IP19903p (CG3884-RB) in Drosophila melanogaster [C6SV36]

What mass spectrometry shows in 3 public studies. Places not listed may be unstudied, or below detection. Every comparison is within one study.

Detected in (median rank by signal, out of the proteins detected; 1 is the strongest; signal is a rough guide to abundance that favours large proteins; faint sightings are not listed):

  midgut  no. 500 of 1400 (2 studies, 210 to 790)

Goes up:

  P. entomophila infection (6 h) vs uninfected, in dissected guts of adult male Drosophila melanogaster: 1.6-fold (n=5)
  P. entomophila infection (16 h) vs uninfected, in dissected guts of adult male Drosophila melanogaster: 1.8-fold (n=5)
  P. entomophila infection (16 h) vs uninfected, in dissected guts of adult female Drosophila melanogaster: 3.2-fold (n=5)